Postsynaptic-density versus cytoplasmic proximity labelling in layer 5 intratelencephalic neurons of mouse somatosensory cortex

Layer 5 intratelencephalic (IT) neurons were targeted using Tlx3-Cre mice and Cre-dependent AAVs encoding the biotin ligase TurboID. In one group the ligase was fused to a postsynaptic-density targeting sequence; in the other it was left free in the cytoplasm. Biotinylated proteins from dissected somatosensory cortex were captured on streptavidin. Comparing the two constructs highlights proteins that sit specifically at excitatory postsynapses rather than throughout the neuron.

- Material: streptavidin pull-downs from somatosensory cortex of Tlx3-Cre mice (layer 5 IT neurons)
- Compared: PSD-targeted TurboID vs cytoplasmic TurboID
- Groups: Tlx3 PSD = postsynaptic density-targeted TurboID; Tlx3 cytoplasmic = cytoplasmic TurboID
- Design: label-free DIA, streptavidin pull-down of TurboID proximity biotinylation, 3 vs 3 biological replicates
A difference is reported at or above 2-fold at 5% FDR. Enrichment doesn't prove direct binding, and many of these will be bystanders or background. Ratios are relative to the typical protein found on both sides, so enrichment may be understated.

Of 2996 proteins tested, 131 were enriched.

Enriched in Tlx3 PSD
Gene	Accession	Name	Fold
Dlg4	Q62108	Disks large homolog 4	73x
Syngap1	F6SEU4	Ras/Rap GTPase-activating protein SynGAP	26x
Lrrc4b	P0C192	Leucine-rich repeat-containing protein 4B	21x
Baiap2	Q8BKX1	BAR/IMD domain-containing adapter protein 2	19x
Anks1b	Q8BIZ1	Ankyrin repeat and sterile alpha motif domain-containing protein 1B	17x
Ildr2	B5TVM2	Immunoglobulin-like domain-containing receptor 2	16x
Cdkl5	Q3UTQ8	Cyclin-dependent kinase-like 5	15x
Lrrc4c	Q8C031	Leucine-rich repeat-containing protein 4C	14x
Adgra1	Q8C4G9	Adhesion G protein-coupled receptor A1	13x
Dlg3	P70175	Disks large homolog 3	13x
Grin2a	P35436	Glutamate receptor ionotropic, NMDA 2A	10x
Dlgap3	Q6PFD5	Disks large-associated protein 3	10x
Kcnab3	Q8VD73	Potassium voltage-gated channel, shaker-related subfamily, beta member 3	10x
Adgrb2	Q8CGM1	Adhesion G protein-coupled receptor B2	10x
Iqsec2	Q5DU25	IQ motif and SEC7 domain-containing protein 2	10x
Grin2b	Q01097	Glutamate receptor ionotropic, NMDA 2B	10x
Shisa7	Q8C3Q5	Protein shisa-7	10x
Grid2	Q61625	Glutamate receptor ionotropic, delta-2	9.9x
Dlg2	Q91XM9	Disks large homolog 2	9.9x
Ppp1r16b	Q8VHQ3	Protein phosphatase 1 regulatory inhibitor subunit 16B	9.8x
Dlgap2	Q8BJ42	Disks large-associated protein 2	9.8x
Adgrb1	Q3UHD1	Adhesion G protein-coupled receptor B1	9.7x
Dlgap4	B1AZP2	Disks large-associated protein 4	9.6x
Cacng8	Q8VHW2	Voltage-dependent calcium channel gamma-8 subunit	8.5x
Slitrk5	Q810B7	SLIT and NTRK-like protein 5	8.4x
Sh3kbp1	Q8R550	SH3 domain-containing kinase-binding protein 1	8.2x
Cnksr2	Q80YA9	Connector enhancer of kinase suppressor of ras 2	7.9x
Frmpd3	A0A140LIW3	FERM and PDZ domain-containing 3	7.8x
Shisa9	Q9CZN4	Protein shisa-9	7.6x
Adgrb3	Q80ZF8	Adhesion G protein-coupled receptor B3	7.6x
Lsm11	Q8BUV6	U7 snRNA-associated Sm-like protein LSm11	7.2x
Gucy1a2	F8VQK3	Guanylate cyclase	6.9x
Shank1	D3YZU1	SH3 and multiple ankyrin repeat domains protein 1	6.8x
Elfn2	Q68FM6	Protein phosphatase 1 regulatory subunit 29	6.8x
Dab2ip	Q3UHC7	Disabled homolog 2-interacting protein	6.4x
Col1a1	P11087	Collagen alpha-1(I) chain	5.9x
Cacng3	Q9JJV5	Voltage-dependent calcium channel gamma-3 subunit	5.6x
Erbin	Q80TH2	Erbin	5.5x
Hunk	O88866	Hormonally up-regulated neu tumor-associated kinase	5.4x
Cacng2	O88602	Voltage-dependent calcium channel gamma-2 subunit	5.3x
Shank3	Q4ACU6	SH3 and multiple ankyrin repeat domains protein 3	5.2x
Tmem132b	F7BAB2	Transmembrane protein 132B	4.9x
Nlgn2	Q69ZK9	Neuroligin-2	4.9x
Kcnj2	P35561	Inward rectifier potassium channel 2	4.8x
Dlg1	Q811D0	Disks large homolog 1	4.8x
Anks1a	P59672	Ankyrin repeat and SAM domain-containing protein 1A	4.8x
Cit	P49025	Citron Rho-interacting kinase	4.8x
Lrrc7	Q80TE7	Leucine-rich repeat-containing protein 7	4.7x
Kcna2	P63141	Potassium voltage-gated channel subfamily A member 2	4.7x
Arhgap39	P59281	Rho GTPase-activating protein 39	4.7x
Cyth2	P63034	Cytohesin-2	4.7x
Adam22	Q9R1V6	Disintegrin and metalloproteinase domain-containing protein 22	4.6x
Dlgap1	Q9D415	Disks large-associated protein 1	4.5x
Tamalin	Q9JJA9	General receptor for phosphoinositides 1-associated scaffold protein	4.5x
Frs3	Q91WJ0	Fibroblast growth factor receptor substrate 3	4.4x
Lzts3	A2AHG0	Leucine zipper putative tumor suppressor 3	4.3x
Nck2	O55033	Cytoplasmic protein NCK2	4.2x
Stox2	Q499E5	Storkhead-box protein 2	4.2x
Fnbp1l	Q8K012	Formin-binding protein 1-like	4.1x
Iqsec1	Q8R0S2	IQ motif and SEC7 domain-containing protein 1	4.1x
Sorcs1	Q9JLC4	VPS10 domain-containing receptor SorCS1	4x
Plppr4	Q7TME0	Phospholipid phosphatase-related protein type 4	4x
Frmpd4	A2AFR3	FERM and PDZ domain-containing protein 4	3.8x
Zdhhc8	Q5Y5T5	Palmitoyltransferase ZDHHC8	3.8x
Dnajb5	O89114	DnaJ homolog subfamily B member 5	3.7x
Epb41l4b	A2ALK6	Band 4.1-like protein 4B	3.7x
Begain	Q68EF6	Brain-enriched guanylate kinase-associated protein	3.7x
Kcnab1	P63143	Voltage-gated potassium channel subunit beta-1	3.6x
Gria2	P23819	Glutamate receptor 2	3.5x
Gria1	P23818	Glutamate receptor 1	3.5x
Pdzrn3	Q69ZS0	E3 ubiquitin-protein ligase PDZRN3	3.4x
Lrrtm1	Q8K377	Leucine-rich repeat transmembrane neuronal protein 1	3.4x
Nyap1	Q6PFX7	Neuronal tyrosine-phosphorylated phosphoinositide-3-kinase adapter 1	3.4x
Cyth1	Q9QX11	Cytohesin-1	3.4x
Dock4	P59764	Dedicator of cytokinesis protein 4	3.4x
Ajm1	A2AJA9	Apical junction component 1 homolog	3.3x
Prickle1	Q3U5C7	Prickle-like protein 1	3.3x
Dzank1	Q8C008	Double zinc ribbon and ankyrin repeat-containing protein 1	3.2x
Lzts1	P60853	Leucine zipper putative tumor suppressor 1	3.1x
Kcnj4	P52189	Inward rectifier potassium channel 4	3.1x
Kalrn	A2CG49	Kalirin	3x
Phactr1	Q2M3X8	Phosphatase and actin regulator 1	3x
Pkp4	Q68FH0	Plakophilin-4	3x
Ablim1	Q8K4G5	Actin-binding LIM protein 1	3x
Neto2	Q8BNJ6	Neuropilin and tolloid-like protein 2	3x
Ralb	Q9JIW9	Ras-related protein Ral-B	3x
Cpeb2	Q812E0	Cytoplasmic polyadenylation element-binding protein 2	2.9x
Tanc2	A2A690	Protein TANC2	2.9x
Tanc1	Q0VGY8	Protein TANC1	2.8x
Dock3	Q8CIQ7	Dedicator of cytokinesis protein 3	2.8x
Cyld	Q80TQ2	Ubiquitin carboxyl-terminal hydrolase CYLD	2.8x
Mink1	Q9JM52	Misshapen-like kinase 1	2.8x
Cdk18	Q04899	Cyclin-dependent kinase 18	2.8x
Dhx35	A2ACQ1	RNA helicase	2.7x
Il1rapl1	P59823	Interleukin-1 receptor accessory protein-like 1	2.7x
Nebl	Q9DC07	LIM zinc-binding domain-containing Nebulette	2.7x
Hcfc2	Q9D968	Host cell factor 2	2.7x
Tbr1	Q64336	T-box brain protein 1	2.6x
Kcna1	P16388	Potassium voltage-gated channel subfamily A member 1	2.6x
Slitrk2	Q810C0	SLIT and NTRK-like protein 2	2.6x
Kcna6	Q61923	Potassium voltage-gated channel subfamily A member 6	2.6x
Magi3	Q9EQJ9	Membrane-associated guanylate kinase, WW and PDZ domain-containing protein 3	2.6x
Cpeb4	Q7TN98	Cytoplasmic polyadenylation element-binding protein 4	2.6x
Arhgap42	B2RQE8	Rho GTPase-activating protein 42	2.5x
Cc2d1a	Q8K1A6	Coiled-coil and C2 domain-containing protein 1A	2.4x
Cdk17	Q8K0D0	Cyclin-dependent kinase 17	2.4x
Prickle2	Q80Y24	Prickle-like protein 2	2.4x
Sipa1l1	Q8C0T5	Signal-induced proliferation-associated 1-like protein 1	2.3x
Tnik	P83510	Traf2 and NCK-interacting protein kinase	2.3x
Trim9	Q8C7M3	E3 ubiquitin-protein ligase TRIM9	2.3x
Unc5a	Q8K1S4	Netrin receptor UNC5A	2.3x
Spata2	Q8K004	Spermatogenesis-associated protein 2	2.2x
Prag1	Q571I4	Inactive tyrosine-protein kinase PRAG1	2.2x
Exph5	Q0VAV2	Exophilin-5	2.2x
Enah	Q03173	Protein enabled homolog	2.2x
Gna11	P21278	Guanine nucleotide-binding protein subunit alpha-11	2.2x
Sipa1l3	G3X9J0	Signal-induced proliferation-associated 1-like protein 3	2.1x
Arhgef9	Q3UTH8	Rho guanine nucleotide exchange factor 9	2.1x
Grid1	Q61627	Glutamate receptor ionotropic, delta-1	2x

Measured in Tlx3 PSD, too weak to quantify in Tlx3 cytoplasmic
Gene	Protein id	Description	Replicates detected
Shisa6	Q3UH99	Protein shisa-6	3/3
Lrrtm2	Q8BGA3	Leucine-rich repeat transmembrane neuronal protein 2	3/3
Lrrc4	Q99PH1	Leucine-rich repeat-containing protein 4	3/3
Elfn1	Q8C8T7	Protein ELFN1	3/3
Ccdc120	A2AEV7	Coiled-coil domain-containing protein 120	3/3
Arc	Q9WV31	Activity-regulated cytoskeleton-associated protein	3/3
Ajap1	A2ALI5	Adherens junction-associated protein 1	3/3
Nlgn1	Q99K10	Neuroligin-1	3/3
Dtx3	Q80V91	Probable E3 ubiquitin-protein ligase DTX3	3/3
Taok2	Q6ZQ29	Serine/threonine-protein kinase TAO2	3/3
Fam110b	Q8C739	Protein FAM110B	3/3
Fam81a	Q3UXZ6	Protein FAM81A	3/3

Beyond the PSD-95/SAPAP/Shank scaffold and NMDA receptor subunits, many leucine-rich-repeat cell-surface proteins are enriched at the postsynapse, including Lrrc4b, Lrrc4c, Lrrc4, Lrrtm2, Elfn1 and Slitrk5, together with neuroligin-1. Several proteins linked to neurodevelopmental disorders also appear, such as Cdkl5, SynGAP, Shank3 and Iqsec2.